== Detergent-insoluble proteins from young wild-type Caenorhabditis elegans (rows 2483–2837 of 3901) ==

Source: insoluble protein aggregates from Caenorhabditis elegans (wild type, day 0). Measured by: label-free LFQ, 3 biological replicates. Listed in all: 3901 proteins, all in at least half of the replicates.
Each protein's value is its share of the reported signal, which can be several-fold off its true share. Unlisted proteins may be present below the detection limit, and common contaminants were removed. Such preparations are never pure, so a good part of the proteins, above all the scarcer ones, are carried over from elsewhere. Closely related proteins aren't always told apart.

msh-2 (DNA mismatch repair proteins mutS family domain-containing protein): 19 ppm; CELE_Y95D11A.1 (Large ribosomal subunit protein mL52): 19 ppm; gna-1 (Glucosamine 6-phosphate N-acetyltransferase): 19 ppm; psd-1 (Phosphatidylserine decarboxylase proenzyme, mitochondrial): 19 ppm; mrp-1 (ABC-type glutathione-S-conjugate transporter): 19 ppm; noah-2 (PAN domain protein): 19 ppm; CELE_Y32F6A.5 (Retinoid-inducible serine carboxypeptidase): 19 ppm; mop-25.1 (MO25 (MOuse embryo scaffolding Protein) homolog): 19 ppm; nas-37 (Zinc metalloproteinase nas-37): 19 ppm; lact-9 (Beta-lactamase-related domain-containing protein): 19 ppm; F55F8.3 (Periodic tryptophan protein 2 homolog): 19 ppm; fntb-1 (Protein farnesyltransferase subunit beta): 19 ppm; ndx-7 (Putative nudix hydrolase 7): 19 ppm; C01G10.7 (Citramalyl-CoA lyase, mitochondrial): 19 ppm; T20B12.7 (Anamorsin homolog): 19 ppm; orc-3 (ORC_WH_C domain-containing protein): 19 ppm; exos-2 (Exosome complex component RRP4 homolog): 19 ppm; rbm-22 (Pre-mRNA-splicing factor RBM22): 19 ppm.
emc-2 (ER membrane protein complex subunit 2): 19 ppm; CELE_Y49F6B.2 (Fcf2 pre-rRNA processing C-terminal domain-containing protein): 19 ppm; fusm-2 (Mitochondrial elongation factor G2): 19 ppm; M142.8 (Protein-lysine N-methyltransferase M142.8): 19 ppm; trm-2a (tRNA (uracil(54)-C(5))-methyltransferase): 19 ppm; CELE_T28C6.7 (Kinesin motor domain-containing protein): 19 ppm; usp-50 (ubiquitinyl hydrolase 1): 19 ppm; H1UBJ9 (DNA topoisomerase): 19 ppm; cyk-7 (Cytokinesis defective protein 7): 19 ppm; ubql-1 (Ubiquilin): 19 ppm; crn-1 (Flap endonuclease 1): 19 ppm; mtm-1 (Phosphatidylinositol-3,5-bisphosphate 3-phosphatase mtm-1): 19 ppm; C56G2.3 (Uncharacterized protein C56G2.3): 19 ppm; cacn-1 (Splicing factor Cactin): 19 ppm; gly-3 (Polypeptide N-acetylgalactosaminyltransferase 3): 19 ppm; zen-4 (Kinesin-like protein): 19 ppm; drh-1 (Dicer-related helicase): 19 ppm; Y105C5B.9 (Phytanoyl-CoA dioxygenase domain-containing protein 1 homolog): 19 ppm.
CELE_T01D3.6 (IgGFc-binding protein-like): 19 ppm; ced-5 (CED-5): 19 ppm; npp-18 (Nucleoporin SEH1): 19 ppm; gln-1 (glutamine synthetase): 19 ppm; C05C8.1 (ATP synthase subunit s, mitochondrial): 19 ppm; fcp-1 (RNA polymerase II subunit A C-terminal domain phosphatase): 19 ppm; pph-4.1 (Serine/threonine-protein phosphatase 4 catalytic subunit 1): 19 ppm; CELE_F13D12.5 (Transmembrane protein): 19 ppm; tag-267 (Major sperm protein): 19 ppm; C39B5.5 (Cystatin domain-containing protein): 19 ppm; ger-1 (GDP-L-fucose synthase): 19 ppm; taco-1 (Transcriptional regulatory protein): 19 ppm; gcp-2.1 (Glutamate carboxypeptidase 2 homolog): 19 ppm; erh-2 (Enhancer of rudimentary homolog 2): 19 ppm; C34C12.8 (GrpE protein homolog, mitochondrial): 19 ppm; mrpl-21 (Large ribosomal subunit protein bL21m): 19 ppm; sars-2 (serine--tRNA ligase): 18 ppm; cyn-12 (Peptidyl-prolyl cis-trans isomerase): 18 ppm.
atx-2 (Ataxin-2 homolog): 18 ppm; urb-1 (Nucleolar pre-ribosomal-associated protein 1 C-terminal domain-containing protein): 18 ppm; hil-3 (Histone H1.3): 18 ppm; wdfy-2 (WD repeat and FYVE domain-containing protein 2): 18 ppm; pcaf-1 (histone acetyltransferase): 18 ppm; vms-1 (tRNA endonuclease vms-1): 18 ppm; C49A9.6 (MATH (Meprin-associated Traf homology) domain containing): 18 ppm; C50F4.16 (Uridine diphosphate glucose pyrophosphatase NUDT14): 18 ppm; pno-1 (RNA-binding protein pno-1): 18 ppm; smg-4 (UPF3 domain-containing protein): 18 ppm; suox-1 (sulfite oxidase): 18 ppm; mec-7 (Tubulin beta-1 chain): 18 ppm; CELE_F41B4.1 (ZM domain-containing protein): 18 ppm; ethe-1 (Metallo-beta-lactamase domain-containing protein): 18 ppm; CELE_D1054.8 (DeHydrogenases, Short chain): 18 ppm; gcy-5 (Receptor-type guanylate cyclase gcy-5): 18 ppm; CELE_T21B6.3 (Apple domain-containing protein): 18 ppm; CELE_R74.8 (RING-type domain-containing protein): 18 ppm.
oxa-1 (Membrane insertase YidC/Oxa/ALB C-terminal domain-containing protein): 18 ppm; ehbp-1 (EH domain-binding protein 1): 18 ppm; F42A8.1 (Uncharacterized protein F42A8.1): 18 ppm; rsp-5 (Probable splicing factor, arginine/serine-rich 5): 18 ppm; C37H5.13 (Acyl-coenzyme A thioesterase 8): 18 ppm; chdp-1 (Calponin homology domain-containing protein): 18 ppm; hsr-9 (Protein hsr-9): 18 ppm; pinn-1 (Peptidyl-prolyl cis-trans isomerase): 18 ppm; hpo-12 (Mitochondrial thiamine pyrophosphate carrier): 18 ppm; pxn-1 (Peroxidasin homolog pxn-1): 18 ppm; Q4W5H0: 18 ppm; sup-26 (RRM domain-containing protein): 18 ppm; ints-3 (SOSS complex subunit A homolog): 18 ppm; lim-9 (LIM zinc-binding domain-containing protein): 18 ppm; CELE_F53B3.6 (RNA-binding protein 6): 18 ppm; sec-15 (Exocyst complex component 6): 18 ppm; CELE_T02D1.8 (DUF4440 domain-containing protein): 18 ppm; CELE_Y43F8C.7 (ER membrane protein complex subunit 10): 18 ppm.
B0024.4 (CUB_2 domain-containing protein): 18 ppm; C27F2.10 (PCI domain-containing protein 2 homolog): 18 ppm; pitr-1 (Phosphate transporter): 18 ppm; stam-1 (Signal transducing adapter molecule 1): 18 ppm; vps-13d (Ricin B-type lectin domain-containing protein): 18 ppm; pcbd-1 (Putative pterin-4-alpha-carbinolamine dehydratase): 18 ppm; aspm-1 (Calponin-homology (CH) domain-containing protein): 18 ppm; CELE_Y49E10.21 (RAD50-interacting protein 1): 18 ppm; glod-4 (Glyoxalase 1): 18 ppm; CELE_Y32H12A.8 (WDR59/RTC1-like RING zinc finger domain-containing protein): 18 ppm; CELE_Y69A2AR.16 (Exportin-4): 18 ppm; fzy-1 (WD repeat-containing protein fzy-1): 18 ppm; gpb-2 (Guanine nucleotide-binding protein subunit beta-2): 18 ppm; CELE_Y54G11A.7 (Tetratricopeptide repeat protein 38): 18 ppm; cuc-1 (Copper transport protein ATOX1): 18 ppm; mac-1 (Protein mac-1): 18 ppm; spn-4 (PIP-1): 18 ppm; CELE_F45F2.10 (ANK_REP_REGION domain-containing protein): 18 ppm.
fat-5 (Delta(9)-fatty-acid desaturase fat-5): 17 ppm; mut-7 (Exonuclease mut-7): 17 ppm; rbpl-1 (E3 ubiquitin-protein ligase RBBP6): 17 ppm; pro-3 (Protein SDA1 homolog): 17 ppm; CELE_T19D12.4 (VWFA domain-containing protein): 17 ppm; spig-20 (Neuropeptide-Like Protein): 17 ppm; hpo-31 (CCA tRNA nucleotidyltransferase 1, mitochondrial): 17 ppm; mrp-3 (ABC transmembrane type-1 domain-containing protein): 17 ppm; ran-5 (RanBD1 domain-containing protein): 17 ppm; rer-1 (Protein RER1 homolog): 17 ppm; CELE_F25H2.4 (MPN domain-containing protein): 17 ppm; sth-1 (Novel protein): 17 ppm; riok-2 (Serine/threonine-protein kinase RIO2): 17 ppm; mtm-5 (Myotubularin-related protein 5): 17 ppm; daf-15 (Raptor N-terminal CASPase-like domain-containing protein): 17 ppm; F33D4.4 (Putative sphingolipid delta(4)-desaturase): 17 ppm; emb-9 (Collagen alpha-1(IV) chain): 17 ppm; praf-3 (PRA1 family protein): 17 ppm.
wdr-48 (WD repeat-containing protein 48 homolog): 17 ppm; eif-2d (SUI1 domain-containing protein): 17 ppm; C18D11.1 (Uncharacterized protein): 17 ppm; fnta-1 (Protein farnesyltransferase/geranylgeranyltransferase type-1 subunit alpha): 17 ppm; dhp-2 (Dihydropyrimidinase 2): 17 ppm; sftb-6 (Splicing factor 3B subunit 6-like protein): 17 ppm; pigs-1 (GPI transamidase component PIG-S): 17 ppm; mrps-18a (28S ribosomal protein S18a, mitochondrial): 17 ppm; cpi-2 (Cystatin cpi-2): 17 ppm; hut-1 (UAA transporter): 17 ppm; CELE_Y71H2AM.1 (N(6)-L-threonylcarbamoyladenine synthase): 17 ppm; aakg-2 (CBS domain-containing protein): 17 ppm; H2KZ95 (Protein-tyrosine-phosphatase): 17 ppm; vps-16 (Vacuolar protein sorting-associated protein 16 homolog): 17 ppm; ugt-31 (glucuronosyltransferase): 17 ppm; dpy-26 (Condensin complex subunit dpy-26): 17 ppm; rpb-11 (Probable DNA-directed RNA polymerase II subunit RPB11): 17 ppm; F35C8.5 (Cholesterol 25-hydroxylase-like protein): 17 ppm.
CELE_H40L08.1 (UBX domain-containing protein): 17 ppm; herd-1 (Helicase sen1): 17 ppm; rpoa-49 (RNA polymerase I associated factor, A49-like protein): 17 ppm; hil-2 (Histone H1.2): 17 ppm; pdp-1 (PPM-type phosphatase domain-containing protein): 17 ppm; ung-1 (Uracil-DNA glycosylase): 17 ppm; cyl-1 (Cyclin L homolog cyl-1): 17 ppm; vps-2 (Charged multivesicular body protein 2a): 17 ppm; wapl-1 (Wings apart-like protein homolog 1): 17 ppm; dpl-1 (Transcription factor dpl-1): 17 ppm; efk-1 (Eukaryotic elongation factor 2 kinase): 17 ppm; sec-5 (Exocyst complex component 2): 17 ppm; acl-6 (Probable glycerol-3-phosphate acyltransferase, mitochondrial): 17 ppm; mtm-3 (Phosphatidylinositol-3,5-bisphosphate 3-phosphatase MTMR3): 17 ppm; crn-2 (Deoxyribonuclease TATDN1): 17 ppm; CELE_ZK228.3 (YitH/HolE acetyltransferase (GNAT) domain-containing protein): 17 ppm; rsr-1 (PWI domain-containing protein): 17 ppm; amt-4 (Ammonium transporter): 17 ppm.
ubh-2 (Ubiquitin carboxyl-terminal hydrolase): 17 ppm; ZK353.9 (PITH domain-containing protein ZK353.9): 16 ppm; ula-1 (NEDD8-activating enzyme E1 regulatory subunit): 16 ppm; ntl-3 (Not3 domain-containing protein): 16 ppm; trpp-6 (Trafficking protein particle complex subunit 6B): 16 ppm; cdd-1 (Cytidine deaminase): 16 ppm; mel-28 (Protein mel-28): 16 ppm; nspg-9 (DUF19 domain-containing protein): 16 ppm; rnp-6 (Poly(U)-binding-splicing factor rnp-6): 16 ppm; tcer-1 (WW domain-containing protein): 16 ppm; henn-1 (Small RNA 2'-O-methyltransferase): 16 ppm; nra-1 (Nicotinic receptor-associated protein 1): 16 ppm; F14E5.2 (Golgi apparatus protein 1 homolog): 16 ppm; CELE_R11H6.5 (DZF domain-containing protein): 16 ppm; chdh-1 (Glucose-methanol-choline oxidoreductase N-terminal domain-containing protein): 16 ppm; pmk-1 (Mitogen-activated protein kinase pmk-1): 16 ppm; jmjd-5 (N-acetyltransferase domain-containing protein): 16 ppm; cyp-29a2 (Cytochrome P450): 16 ppm.
crn-3 (Exosome complex component 10 homolog): 16 ppm; cir-1 (CBF1-interacting co-repressor CIR N-terminal domain-containing protein): 16 ppm; ckb-2 (Choline kinase B2): 16 ppm; parp-1 (Poly [ADP-ribose] polymerase 1): 16 ppm; C08F8.2 (ATP-dependent RNA helicase SUV3 homolog, mitochondrial): 16 ppm; pcp-5 (Prolyl carboxy peptidase like protein 5): 16 ppm; dhcr-24 (Delta(24)-sterol reductase homolog dhcr-24): 16 ppm; ttc-7 (Tetratricopeptide repeat protein 7 N-terminal domain-containing protein): 16 ppm; obr-3 (PH domain-containing protein): 16 ppm; CELE_F55A11.1 (EF-hand domain-containing protein): 16 ppm; ego-2 (BRO1 domain-containing protein): 16 ppm; sec-6 (Exocyst complex component 3): 16 ppm; rbg-2 (Rab3 GTPase-activating protein regulatory subunit): 16 ppm; prx-10 (Tryptophan--tRNA ligase, mitochondrial): 16 ppm; CELE_W06A7.2 (Uncharacterized protein): 16 ppm; lnkn-1 (Protein linkin): 16 ppm; CELE_Y41D4A.4 (Transmembrane 9 superfamily member): 16 ppm; endu-1 (Endoribonuclease endu-1): 16 ppm.
CELE_F49C12.9 (UBA domain-containing protein): 16 ppm; prx-3 (Peroxisomal biogenesis factor 3): 16 ppm; ZK1128.1 (Protein arginine methyltransferase NDUFAF7 homolog, mitochondrial): 16 ppm; mbf-1 (HTH cro/C1-type domain-containing protein): 16 ppm; rab-39 (Ras-related protein rab-39): 16 ppm; ptpn-22 (Protein-tyrosine-phosphatase): 16 ppm; wrt-1 (Warthog protein 1): 16 ppm; F58H1.3 (Enolase-phosphatase E1): 16 ppm; ZC434.4 (Ribosomal RNA-processing protein 7 homolog): 16 ppm; unc-25 (Glutamate decarboxylase 1): 16 ppm; rskn-1 (Putative ribosomal protein S6 kinase alpha-1): 16 ppm; CELE_F52E4.5 (Fucose-specific lectin): 16 ppm; rexd-1 (Minor tail protein): 16 ppm; ucp-4 (UnCoupling Protein (Mitochondrial substrate carrier)): 16 ppm; pept-1 (Peptide transporter family 1): 16 ppm; cdk-11.1 (Cyclin-dependent kinase 11.1): 16 ppm; CELE_D1069.3 (Hyccin): 16 ppm; CELE_Y53G8B.2 (Acyltransferase): 16 ppm.
rbm-25 (RRM domain-containing protein): 16 ppm; C34E10.10 (rRNA-processing protein UTP23 homolog): 16 ppm; pcp-3 (Peptidase S28): 16 ppm; nkcc-1 (Solute carrier family 12 member 1): 16 ppm; CELE_Y23H5B.5 (U3 small nucleolar RNA-associated protein 15 homolog): 16 ppm; faah-2 (fatty acid amide hydrolase): 16 ppm; C09G9.1 (Rhomboid domain-containing protein): 16 ppm; CELE_T24A6.20 (YitH/HolE acetyltransferase (GNAT) domain-containing protein): 15 ppm; trpp-11 (Trafficking protein particle complex subunit 11 domain-containing protein): 15 ppm; CELE_T04C9.1 (Rho GTPase-activating protein 26): 15 ppm; natc-2 (N-terminal methionine N(alpha)-acetyltransferase NatC): 15 ppm; msd-2 (MSP domain-containing protein): 15 ppm; dtmk-1 (Thymidylate kinase): 15 ppm; ZK643.5 (Uncharacterized protein ZK643.5): 15 ppm; smg-6 (PIN domain-containing protein): 15 ppm; smz-1 (PDZ domain-containing protein): 15 ppm; pkc-1 (Protein kinase C-like 1B): 15 ppm; CELE_Y67H2A.7 (Peptidase M3A/M3B catalytic domain-containing protein): 15 ppm.
gst-24 (glutathione transferase): 15 ppm; snfc-5 (SWI/SNF Subunit INI1 DNA binding domain-containing protein): 15 ppm; C26F1.3 (Uncharacterized protein C26F1.3): 15 ppm; CELE_H35B03.1 (START domain-containing protein): 15 ppm; acl-7 (Dihydroxyacetone phosphate acyltransferase): 15 ppm; C11H1.9 (CRAL-TRIO domain-containing protein): 15 ppm; slc-25a46 (Solute carrier family 25 member 46): 15 ppm; B0280.9 (U3 small nucleolar RNA-associated protein 18 homolog): 15 ppm; CELE_Y11D7A.10 (Transposase): 15 ppm; lias-1 (Lipoyl synthase, mitochondrial): 15 ppm; frl-1 (GBD/FH3 domain-containing protein): 15 ppm; rbd-1 (RRM domain-containing protein): 15 ppm; mboa-3 (Lysophospholipid acyltransferase): 15 ppm; CELE_R04D3.3 (Uncharacterized protein): 15 ppm; stc-1 (Heat shock 70 kDa protein 13): 15 ppm; F27D4.4 (Zinc finger CCCH domain-containing protein 15 homolog): 15 ppm; Q22419: 15 ppm; zfr-1 (DZF domain-containing protein): 15 ppm.
F44B9.2 (Uncharacterized protein F44B9.2): 15 ppm; thoc-2 (THO complex subunit 2): 15 ppm; tmed-1 (GOLD domain-containing protein): 15 ppm; pkhm-2 (RUN domain-containing protein): 15 ppm; him-10 (Kinetochore protein Nuf2 homolog): 15 ppm; cpn-4 (Calponin-homology (CH) domain-containing protein): 15 ppm; abhd-3.1 (AB hydrolase-1 domain-containing protein): 15 ppm; CELE_Y39B6A.3 (Iron-sulfur cluster assembly 1 homolog, mitochondrial): 15 ppm; ubxn-4 (UBX domain-containing protein 4): 15 ppm; oma-1 (CCCH-type zinc finger protein oma-1): 15 ppm; cdd-2 (Cytidine deaminase): 15 ppm; map-1 (Methionine aminopeptidase 1): 15 ppm; CELE_Y17G9B.5 (Evolutionarily conserved signaling intermediate in Toll pathway, mitochondrial): 15 ppm; gtf-2h4 (General transcription factor IIH subunit 4): 15 ppm; CELE_Y82E9BR.19 (F-box domain-containing protein): 15 ppm; B0001.2 (Uncharacterized protein): 15 ppm; eif-2bdelta (Translation initiation factor eIF2B subunit delta): 15 ppm; immp-2 (Peptidase S26 domain-containing protein): 15 ppm.
mex-3 (K Homology domain-containing protein): 15 ppm; znfx-1 (NFX1-type zinc finger-containing protein 1 homolog): 15 ppm; CELE_Y47G6A.19 (Zinc carboxypeptidase A 1): 15 ppm; CELE_F56B3.4 (RNA polymerase II-associated protein 1 N-terminal domain-containing protein): 15 ppm; pch-2 (Putative pachytene checkpoint protein 2): 15 ppm; cpf-1 (Cleavage stimulation factor 50 kDa subunit): 15 ppm; ubc-26 (Ubiquitin-conjugating enzyme E2 J2): 15 ppm; smg-1 (Serine/threonine-protein kinase smg-1): 15 ppm; cyn-8 (Peptidyl-prolyl cis-trans isomerase 8): 14 ppm; dnc-4 (Dynactin subunit 4): 14 ppm; gna-2 (glucosamine-phosphate N-acetyltransferase): 14 ppm; hda-3 (Histone deacetylase): 14 ppm; gsa-1 (Guanine nucleotide-binding protein G(s) subunit alpha): 14 ppm; gst-21 (glutathione transferase): 14 ppm; ech-8 (Enoyl-CoA Hydratase): 14 ppm; nrde-3 (Nuclear RNAi defective-3 protein): 14 ppm; chil-10 (GH18 domain-containing protein): 14 ppm; tag-123 (Transmembrane 9 superfamily member): 14 ppm.
dcaf-1 (DDB1- and CUL4-associated factor homolog 1): 14 ppm; nhl-2 (B box-type domain-containing protein): 14 ppm; mrps-23 (Small ribosomal subunit protein mS23): 14 ppm; pfs-2 (pre-mRNA 3' end processing protein pfs-2): 14 ppm; cox-15 (EOG090X04TT): 14 ppm; ccct-1 (Coiled-coil and C2 domain-containing protein 1-like): 14 ppm; CELE_K02F6.7 (Tudor domain-containing protein): 14 ppm; CELE_F26F12.3 (IBR domain-containing protein): 14 ppm; rab-6.1 (Ras-related protein rab-6.1): 14 ppm; rgr-1 (Mediator of RNA polymerase II transcription subunit 14): 14 ppm; CELE_F55B11.2 (DUF19 domain-containing protein): 14 ppm; C44C10.9 (CX domain-containing protein): 14 ppm; ttr-16 (Transthyretin-like protein 16): 14 ppm; rpb-8 (Probable DNA-directed RNA polymerases I, II, and III subunit RPABC3): 14 ppm; morc-1 (ATPase morc-1): 14 ppm; CELE_T10F2.2 (Mitochondrial ornithine transporter 1): 14 ppm; pix-1 (SH3 domain-containing protein): 14 ppm; cnnm-1 (Metal transporter cnnm-1): 14 ppm.
C39D10.8 (DUF4440 domain-containing protein): 14 ppm; elo-3 (Putative fatty acid elongase 3): 14 ppm; tnt-2 (Troponin T): 14 ppm; fmo-3 (Dimethylaniline monooxygenase): 14 ppm; C17H12.2 (Mab-21 domain-containing protein): 14 ppm; pph-6 (Serine/threonine-protein phosphatase 6 catalytic subunit): 14 ppm; mlcd-1 (Malonyl-CoA decarboxylase, mitochondrial): 14 ppm; dhs-11 ((3R)-3-hydroxyacyl-CoA dehydrogenase): 14 ppm; miga-1 (MItoGuArdin homolog): 14 ppm; prp-4 (Pre-mRNA processing factor 4 (PRP4)-like domain-containing protein): 14 ppm; cyn-10 (Peptidyl-prolyl cis-trans isomerase 10): 14 ppm; tag-131 (Neuferricin homolog): 14 ppm; figo-1 (SAC domain-containing protein): 14 ppm; tsr-1 (Xpo1 domain-containing protein): 14 ppm; mpst-6 (thiosulfate sulfurtransferase): 14 ppm; retr-1 (Retrotransposon-like protein 1): 14 ppm; ndg-4 (Nose resistant-to-fluoxetine protein N-terminal domain-containing protein): 14 ppm; syx-5 (Putative syntaxin-5): 14 ppm.
gst-39 (glutathione transferase): 14 ppm; dab-1 (PID domain-containing protein): 14 ppm; gclm-1 (GCS light chain): 14 ppm; CELE_Y32B12B.2 (F-box domain-containing protein): 14 ppm; C44H4.4 (Chorein N-terminal domain-containing protein): 14 ppm; bpnt-1 (3'(2'),5'-bisphosphate nucleotidase 1): 14 ppm; mrpl-32 (Large ribosomal subunit protein bL32m): 14 ppm; pfd-3 (Probable prefoldin subunit 3): 14 ppm; orc-1 (Origin recognition complex subunit 1): 14 ppm; mrps-24 (Small ribosomal subunit protein uS3m): 14 ppm; C55A6.4 (DeHydrogenases, Short chain): 14 ppm; glrx-21 (Glutaredoxin domain-containing protein): 14 ppm; sgt-1 (SGTA homodimerisation domain-containing protein): 14 ppm; emb-30 (Abnormal embryogenesis protein 30): 14 ppm; CELE_F56G4.6 (Rod_C domain-containing protein): 14 ppm; CELE_D2005.4 (TPR_REGION domain-containing protein): 14 ppm; gut-2 (U6 snRNA-associated Sm-like protein LSm2): 14 ppm; lgg-1 (Protein lgg-1): 14 ppm.
pmr-1 (Calcium-transporting ATPase): 14 ppm; Q20514 (Sulfhydryl oxidase): 13 ppm; fbxc-52 (F-box C protein): 13 ppm; mex-1 (C3H1-type domain-containing protein): 13 ppm; ints-1 (Integrator complex subunit 1 RPB2-binding domain-containing protein): 13 ppm; cdkr-3 (CDK5RAP3 protein homolog): 13 ppm; CELE_F55A12.5 (Telomere_reg-2 domain-containing protein): 13 ppm; lgg-2 (Protein lgg-2): 13 ppm; eat-16 (Regulator of G-protein signaling 7): 13 ppm; dhs-20 (Retinol dehydrogenase 7): 13 ppm; epg-7 (Autophagy-related protein 11 C-terminal domain-containing protein): 13 ppm; arp-11 (Actin-related protein 10): 13 ppm; lin-33 (Ras-associating domain-containing protein): 13 ppm.